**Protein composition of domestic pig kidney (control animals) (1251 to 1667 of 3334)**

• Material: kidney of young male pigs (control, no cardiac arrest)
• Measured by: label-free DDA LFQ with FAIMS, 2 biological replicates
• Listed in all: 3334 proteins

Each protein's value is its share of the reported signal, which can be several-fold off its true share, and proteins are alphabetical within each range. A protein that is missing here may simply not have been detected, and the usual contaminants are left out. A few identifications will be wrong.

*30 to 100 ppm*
Ig mu chain C region (A0A287ALC1); 60S ribosomal protein L9 (A0A287AW71); Uncharacterized protein (A0A287B626); Glutathione transferase (A0A5G2R4D9); Alpha-1B-glycoprotein (A1BG); Uncharacterized protein (A2M); ATP binding cassette subfamily E member 1 (ABCE1); Abhydrolase domain containing 11 (ABHD11); Alpha/beta hydrolase domain-containing protein 16A (ABHD16A); Actin binding LIM protein 1 (ABLIM1); Acetyl-CoA acetyltransferase 2 (ACAT2); 2-amino-3-carboxymuconate-6-semialdehyde decarboxylase (ACMSD); Acyl-CoA thioesterase 11 (ACOT11); Acyl-CoA thioesterase 9 (ACOT9); Acyl-CoA synthetase medium chain family member 3 (ACSM3); Actin like 6A (ACTL6A); Adenosine kinase (ADK); ADP-ribosylserine hydrolase (ADPRS); Adenylosuccinate synthetase isozyme 2 (ADSS2); Afadin, adherens junction formation factor (AFDN); Glycogen debrancher (AGL); Alkylglycerone-phosphate synthase (AGPS); Alpha-2-HS-glycoprotein (AHSG); A-kinase anchoring protein 12 (AKAP12); Protein AMBP (AMBP); Aldehyde oxidase 1 (AOX1); Adipocyte plasma membrane-associated protein (APMAP); MICOS complex subunit (APOO); ADP-ribosylation factor 6 (ARF6).
ADP ribosylation factor interacting protein 1 (ARFIP1); Rho GDP dissociation inhibitor beta (ARHGDIB); Rho guanine nucleotide exchange factor 16 (ARHGEF16); Actin-related protein 2/3 complex subunit (ARPC1B); Actin-related protein 2/3 complex subunit 3 (ARPC3); N-acylsphingosine amidohydrolase 1 (ASAH1); Aspartate beta-hydroxylase (ASPH); Arginyl-tRNA--protein transferase 1 (ATE1); ATPase inhibitor, mitochondrial (ATP5IF1); ATP synthase F(0) complex subunit e, mitochondrial (ATP5ME); ATPase H+ transporting accessory protein 1 (ATP6AP1); Uncharacterized protein (BASP1); Bridging integrator 1 (BIN1); Transcription factor BTF3 (BTF3); Complement component 1 Q subcomponent-binding protein, mitochondrial (C1QBP); Malectin domain-containing protein (CABP1); Calumenin (CALU); Macrophage-capping protein (CAPG); Calpain small subunit 1 (CAPNS1); Cell cycle associated protein 1 (CAPRIN1); Calpastatin (CAST); Caveolin-1 (CAV1); Caveolae associated protein 1 (CAVIN1); Caveolae associated protein 2 (CAVIN2); Cell division cycle and apoptosis regulator 1 (CCAR1); Cell cycle and apoptosis regulator 2 (CCAR2); Coiled-coil domain-containing protein 47 (CCDC47); Coiled-coil domain containing 6 (CCDC6); CD2 associated protein (CD2AP).
CD9 antigen (CD9); Cell division cycle 5 like (CDC5L); Cadherin related family member 5 (CDHR5); CDK5 regulatory subunit associated protein 3 (CDK5RAP3); Centromere protein V (CENPV); DNA helicase (CHD4); Chitinase domain containing 1 (CHID1); Uncharacterized protein (CHMP3); CDGSH iron sulfur domain 3 (CISD3); Creatine kinase M-type (CKM); CAP-Gly domain containing linker protein 1 (CLIP1); Collectrin domain-containing protein (CLTRN); Clusterin (CLU); Cordon-bleu WH2 repeat protein like 1 (COBLL1); COMM domain-containing protein 5 (COMMD5); Coatomer subunit epsilon (COPE); COP9 signalosome complex subunit 6 (COPS6); Coronin (CORO1A); Coronin (CORO1C); Cytochrome c oxidase assembly homolog COX15 (COX15); Cytochrome c oxidase subunit (COX6A1); Cytochrome c oxidase subunit 7A1, mitochondrial (COX7A1); Cellular repressor of E1A stimulated genes 1 (CREG1); Alpha-crystallin B chain (CRYAB); Cysteine sulfinic acid decarboxylase (CSAD); Cold shock domain containing E1 (CSDE1); Casein kinase I isoform alpha (CSNK1A1); CTP synthase (CTPS2); Cathepsin X (CTSZ).
Cytochrome c (CYCS); Uncharacterized protein (CYP20A1); Cytochrome P450 family 2 subfamily B member 6A (CYP2B6B); CXXC motif containing zinc binding protein (CZIB); Aspartyl-tRNA synthetase 2, mitochondrial (DARS2); Acyl-CoA-binding protein (DBI); 2,4-dienoyl-CoA reductase 2 (DECR2); Protein DEK (DEK); Protein FAM45A isoform X2 (DENND10); Dehydrogenase/reductase 1 (DHRS1); DIS3-like exonuclease 2 (DIS3L2); Dmx like 1 (DMXL1); DnaJ heat shock protein family (Hsp40) member A2 (DNAJA2); DnaJ heat shock protein family (Hsp40) member C11 (DNAJC11); Dipeptidyl peptidase 3 (DPP3); Dynein light intermediate chain (DYNC1LI1); Dysferlin (DYSF); Ecm29 proteasome adaptor and scaffold (ECPAS); Eukaryotic elongation factor, selenocysteine-tRNA specific (EEFSEC); 116 kDa U5 small nuclear ribonucleoprotein component (EFTUD2); EH domain containing 2 (EHD2); Protein-synthesizing GTPase (EIF2S3); Eukaryotic translation initiation factor 3 subunit D (EIF3D); Eukaryotic translation initiation factor 3 subunit G (EIF3G); Eukaryotic translation initiation factor 3 subunit H (EIF3H); Eukaryotic translation initiation factor 4E (EIF4E); Eukaryotic translation initiation factor 4 gamma 2 (EIF4G2); Eukaryotic translation initiation factor 5 (EIF5); Eukaryotic translation initiation factor 5B (EIF5B).
Ectonucleotide pyrophosphatase/phosphodiesterase 1 (ENPP1); Protein 4.1 (EPB41); Band 4.1-like protein 5 (EPB41L5); Epidermal growth factor receptor pathway substrate 15 like 1 (EPS15L1); Aminopeptidase (ERAP1); Endoplasmic reticulum metallopeptidase 1 (ERMP1); Endoplasmic reticulum resident protein 29 (ERP29); Extended synaptotagmin 1 (ESYT1); ETHE1 persulfide dioxygenase (ETHE1); Exocyst complex component 3 (EXOC3); Exocyst complex component Sec8 (EXOC4); Ig-like domain-containing protein (F1STC5); FAS-associated factor 2 (FAF2); Family with sequence similarity 120A (FAM120A); Family with sequence similarity 162 member A (FAM162A); Beta-ketoacyl-[acyl-carrier-protein] synthase I (FASN); Small ribosomal subunit protein eS30 (FAU); Ubiquinone biosynthesis O-methyltransferase, mitochondrial (FAXC); Fibrillarin (FBL); Adrenodoxin, mitochondrial (FDX1); FGGY carbohydrate kinase domain containing (FGGY); Four and a half LIM domains 1 (FHL1); Peptidylprolyl isomerase (FKBP15); Peptidylprolyl isomerase (FKBP2); Flotillin-1 (FLOT1); Flotillin (FLOT2); Fascin (FSCN1); FXYD domain-containing ion transport regulator (FXYD2); Glucose-6-phosphate 1-dehydrogenase (G6PD).
Glucosidase alpha, acid (GAA); UDP-glucose 4-epimerase (GALE); N-acetylgalactosamine-6-sulfatase (GALNS); Guanidinoacetate N-methyltransferase (GAMT); Glutamine--fructose-6-phosphate transaminase (isomerizing) (GFPT1); GDP-4-keto-6-deoxy-D-mannose-3,5-epimerase-4-reductase (GFUS); GTPase IMAP family member 4 (GIMAP4); Glycerate kinase (GLYCTK); G protein subunit alpha i3 (GNAI3); Golgin B1 (GOLGB1); Glycerol-3-phosphate dehydrogenase (GPD2); G protein pathway suppressor 1 (GPS1); Glutathione peroxidase 1 (GPX1); General transcription factor IIi (GTF2I); HDGF like 2 (HDGFL2); Haloacid dehalogenase like hydrolase domain containing 2 (HDHD2); Heme-binding protein 1 (HEBP1); Hydroxymethylbilane synthase (HMBS); High mobility group protein B2 (HMGB2); Heme oxygenase (HMOX2); Heterogeneous nuclear ribonucleoprotein U like 1 (HNRNPUL1); Haptoglobin (HP); Hypoxanthine-guanine phosphoribosyltransferase (HPRT1); Histidine rich glycoprotein (HRG); HCLS1 binding protein 3 (HS1BP3); (3R)-3-hydroxyacyl-CoA dehydrogenase (HSD17B8); Isoamyl acetate-hydrolyzing esterase 1 homolog (IAH1); Inositol monophosphatase 1 (IMPA1); Inositol-1-monophosphatase (IMPA2).
Tyrosine-protein kinase receptor (INSR); Importin 7 (IPO7); KH RNA binding domain containing, signal transduction associated 1 (KHDRBS1); KIF-binding protein (KIFBP); Kinesin light chain (KLC4); L-2-hydroxyglutarate dehydrogenase (L2HGDH); Late endosomal/lysosomal adaptor and MAPK and MTOR activator 3 (LAMTOR3); LanC like 1 (LANCL1); Phospholysine phosphohistidine inorganic pyrophosphate phosphatase (LHPP); Protein lin-7 homolog (LIN7C); LIM domain 7 (LMO7); Ig-like domain-containing protein (LOC100513601); Interferon-induced transmembrane protein 1 (LOC100519082); SpaA domain-containing protein (LOC100626015); MFS domain-containing protein (LOC110255291); Amine oxidase (LOC110256000); Leucine rich repeat containing 47 (LRRC47); Leucine rich repeat containing 59 (LRRC59); U6 snRNA-associated Sm-like protein LSm8 (LSM8); Mono-ADP ribosylhydrolase 1 (MACROD1); Uncharacterized protein (MAGOH); Alpha-mannosidase (MAN2C1); Protein kinase domain-containing protein (MAP2K1); Mitogen-activated protein kinase 14 (MAPK14); Microtubule-associated protein (MAPT); Methionine--tRNA ligase, cytoplasmic (MARS1); Methionine adenosyltransferase 2 subunit beta (MAT2B); Methylmalonyl-CoA epimerase (MCEE); Malic enzyme (ME2).
MICOS complex subunit MIC13 (MICOS13); Mitochondrial intermediate peptidase (MIPEP); Mannosyl-oligosaccharide glucosidase (MOGS); Methylthioribose-1-phosphate isomerase (MRI1); 39S ribosomal protein L9, mitochondrial (MRPL9); S-methyl-5-thioadenosine phosphorylase (MTAP); Uncharacterized protein (MTCH1); Metadherin (MTDH); Metaxin-2 (MTX2); Myosin ID (MYO1D); Uncharacterized protein (MYO5B); Uncharacterized protein (MYPN); NAC-A/B domain-containing protein (NACA); GlcNAc kinase (NAGK); Nucleosome assembly protein 1 like 1 (NAP1L1); Asparagine--tRNA ligase (NARS1); Nicalin (NCLN); Nicastrin (NCSTN); Complex I-B14.7 (NDUFA11); Complex I-ESSS (NDUFB11); Complex I-SGDH (NDUFB5); NADH dehydrogenase [ubiquinone] 1 beta subcomplex subunit 6 (NDUFB6); NIMA related kinase 7 (NEK7); Nestin (NES); Nucleoside diphosphate kinase (NME1); NOP56 ribonucleoprotein (NOP56); NPC intracellular cholesterol transporter 2 (NPC2); Protegrin-2 (NPG2/NPG5/NPG4/…); NSFL1 cofactor p47 (NSFL1C).
Protein N-terminal asparagine amidohydrolase (NTAN1); NudC domain-containing protein 1 (NUDCD1); ADP-sugar pyrophosphatase isoform 1 (NUDT5); Oxysterol-binding protein (OSBPL1A); Tubulin beta chain (P02554); Protein kinase C and casein kinase substrate in neurons 3 (PACSIN3); Platelet-activating factor acetylhydrolase IB subunit alpha (PAFAH1B1); Poly [ADP-ribose] polymerase (PARP1); PATJ crumbs cell polarity complex component (PATJ); Uncharacterized protein (PCBP2); Proliferating cell nuclear antigen (PCNA); Programmed cell death protein 4 (PDCD4); PDZ and LIM domain 5 (PDLIM5); Pyruvate dehydrogenase phosphatase regulatory subunit (PDPR); Platelet endothelial cell adhesion molecule (PECAM1); ATP-dependent 6-phosphofructokinase, muscle type (PFKM); 6-phosphogluconolactonase (PGLS); Phosphatidylinositol-5-phosphate 4-kinase type 2 gamma (PIP4K2C); Sarcosine oxidase (PIPOX); Phosphatidylinositol transfer protein alpha (PITPNA); Pitrilysin metalloproteinase 1 (PITRM1); Pyruvate kinase (PKLR); Phospholipase B-like (PLBD2); 1-phosphatidylinositol 4,5-bisphosphate phosphodiesterase (PLCB3); Perilipin-3 (PLIN3); Plexin domain containing 2 (PLXDC2); Phosphomannomutase (PMM2); Polynucleotide phosphorylase 1 (PNPT1); DNA polymerase delta interacting protein 2 (POLDIP2).
DNA-directed RNA polymerase subunit beta (POLR2B); Inorganic diphosphatase (PPA1); Serine/threonine-protein phosphatase 2A catalytic subunit beta isoform (PPP2CB); Serine/threonine-protein phosphatase 2A 55 kDa regulatory subunit B alpha isoform (PPP2R2A); Serine/threonine-protein phosphatase (PPP3CA); Serine/threonine-protein phosphatase (PPP5C); Protein arginine N-methyltransferase 5 (PRMT5); Pribosyltran_N domain-containing protein (PRPSAP2); PC4 and SFRS1 interacting protein 1 (PSIP1); 26S proteasome non-ATPase regulatory subunit 4 (PSMD4); 26S proteasome non-ATPase regulatory subunit 5 (PSMD5); Proteasome 26S subunit, non-ATPase 7 (PSMD7); 26S proteasome non-ATPase regulatory subunit 8 (PSMD8); Paraspeckle component 1 (PSPC1); Uncharacterized protein (PTMS); Serine/threonine-protein phosphatase 2A activator (PTPA); Protein tyrosine phosphatase non-receptor type 23 (PTPN23); 60 kDa poly(U)-binding-splicing factor (PUF60); Paxillin (PXN); Pyrroline-5-carboxylate reductase (PYCR3); Ras-related protein Rab-18 (RAB18); UV excision repair protein RAD23 (RAD23A); DNA repair protein RAD50 (RAD50); Retinoic acid induced 14 (RAI14); RAN binding protein 1 (RANBP1); Putative hydrolase RBBP9 (RBBP9); RNA binding motif protein 14 (RBM14); RNA-binding motif protein 47 (RBM47); RNA-binding protein 4B (RBM4B).
Retinol-binding protein 4 (RBP4); Uncharacterized protein (RDH11); Receptor expression-enhancing protein (REEP5); Angiotensinogenase (REN); Rho-associated protein kinase 2 (ROCK2); Large ribosomal subunit protein uL5 (RPL11); 60S ribosomal protein L13 (RPL13); Large ribosomal subunit protein eL15 (RPL15); 60S ribosomal protein L18a (RPL18A); TRASH domain-containing protein (RPL24); 60S ribosomal protein L30 (RPL30); Large ribosomal subunit protein eL34 (RPL34); Large ribosomal subunit protein eL42 (RPL36A); 60S ribosomal protein L38 (RPL38); 40S ribosomal protein S6 (RPS6); Ras-related GTP-binding protein (RRAGA); Ras-related GTP-binding protein (RRAGC); Ras suppressor protein 1 (RSU1); RNA 3-terminal phosphate cyclase (RTCA); Phosphatidylinositide phosphatase SAC1 isoform 1 (SACM1L); SUMO1 activating enzyme subunit 1 (SAE1); Scaffold attachment factor B (SAFB); Small COPII coat GTPase SAR1A (SAR1A); SAP domain containing ribonucleoprotein (SARNP); Seryl-tRNA synthetase (SARS2); Secretory carrier-associated membrane protein (SCAMP2); Sacchrp_dh_NADP domain-containing protein (SCCPDH); Sec1 family domain containing 1 (SCFD1); Carboxypeptidase (SCPEP1).
Short chain dehydrogenase/reductase family 39U member 1 (SDR39U1); GATOR complex protein SEC13 (SEC13); Protein transport protein SEC23 (SEC23B); SEC23 interacting protein (SEC23IP); Protein transport protein Sec24A isoform 1 (SEC24A); Selenoprotein O (SELENOO); Septin (SEPTIN8); Septin 9 (SEPTIN9); Serpin family C member 1 (SERPINC1); Pigment epithelium-derived factor (SERPINF1); SH3 domain binding glutamate rich protein like 3 (SH3BGRL3); SH3 domain containing GRB2 like 1, endophilin A2 (SH3GL1); SH3 domain containing GRB2 like, endophilin B2 (SH3GLB2); Sialic acid acetylesterase (SIAE); Sirtuin 2 (SIRT2); MHC class II antigen (SLA-DRA1); Monocarboxylate transporter 1 (SLC16A1); Solute carrier family 22 member 2 (SLC22A2); Solute carrier family 23 member 1 (SLC23A1); Solute carrier family 27 member 4 (SLC27A4); Solute carrier family 34 member 3 (SLC34A3); Solute carrier family 37 member 4 (SLC37A4); Multidrug and toxin extrusion protein (SLC47A2); Transporter (SLC6A18); Solute carrier family 6 member 19 (SLC6A19); Na(+)/H(+) exchange regulatory cofactor NHE-RF (SLC9A3R2); Structural maintenance of chromosomes protein (SMC1A); Structural maintenance of chromosomes protein (SMC3); Synaptosomal-associated protein (SNAP23).
U1 small nuclear ribonucleoprotein 70 kDa (SNRNP70); U1 small nuclear ribonucleoprotein A (SNRPA); LRRcap domain-containing protein (SNRPA1); Small nuclear ribonucleoprotein Sm D2 (SNRPD2); Small nuclear ribonucleoprotein-associated protein (SNRPN); Syntrophin beta 2 (SNTB2); Sorting nexin-3 (SNX3); Sorting nexin-4 (SNX4); Sorbin and SH3 domain-containing protein 2 (SORBS2); Sperm associated antigen 8 (SPAG8); Signal peptidase complex subunit 2 (SPCS2); Signal peptidase complex subunit 3 (SPCS3); Tyrosine-protein kinase (SRC); Signal recognition particle 54 kDa protein (SRP54); Signal recognition particle subunit SRP68 (SRP68); Signal recognition particle subunit SRP72 (SRP72); Arsenite-resistance protein 2 (SRRT); Signal sequence receptor subunit delta (SSR4); StAR related lipid transfer domain containing 10 (STARD10); Receptor for retinol uptake STRA6 (STRA6); Uncharacterized protein (STRAP); Syntaxin 3 (STX3); Syntaxin 7 (STX7); Sulfotransferase (SULT1C2); Sulfotransferase (SULT1E1); SURF1-like protein (SURF1); Spectrin repeat containing nuclear envelope protein 2 (SYNE2); MARVEL domain-containing protein (SYPL1); TATA-box binding protein associated factor 15 (TAF15).
TAR DNA-binding protein 43 (TARDBP); Transducin beta like 2 (TBL2); Testin (TES); Transferrin receptor protein 1 (TFRC); Threonine synthase-like 2 (THNSL2); TIP41-like protein (TIPRL); Coiled-coil domain-containing protein 72 (TMA7); Calcium load-activated calcium channel (TMCO1); GOLD domain-containing protein (TMED2); Transmembrane p24 trafficking protein 4 (TMED4); V-type proton ATPase subunit G (TMEM268); Tropomodulin 3 (TMOD3); Thioredoxin-related transmembrane protein 1 (TMX1); Uncharacterized protein (TOMM20); DNA topoisomerase I (TOP1); Torsin 1A interacting protein 2 (TOR1AIP2); Uncharacterized protein (TPCN2); Tumor protein D52 (TPD52); Transformer 2 beta homolog (TRA2B); Tripartite motif containing 28 (TRIM28); PH domain-containing protein (TRIOBP); Uncharacterized protein (TSNAX); Protein tweety homolog (TTYH2); Splicing factor U2AF subunit (U2AF2); Uncharacterized protein (UBA2); UFM1-activating enzyme (UBA5); UBC core domain-containing protein (UBE2N); E3 UFM1-protein ligase 1 (UFL1); Unc-45 myosin chaperone A (UNC45A).
Ubiquitin carboxyl-terminal hydrolase (USP14); Ubiquitin carboxyl-terminal hydrolase 7 (USP7); Protein VAC14 homolog (VAC14); Vesicle associated membrane protein 3 (VAMP3); Valine--tRNA ligase (VARS1); Vacuolar protein sorting 26-like protein B (VP26B); Tryptophan--tRNA ligase, cytoplasmic (WARS1); WH2 domain-containing protein (WASHC1); WD repeat domain 77 (WDR77); Y-box binding protein 1 (YBX1); Uncharacterized protein (YKT6).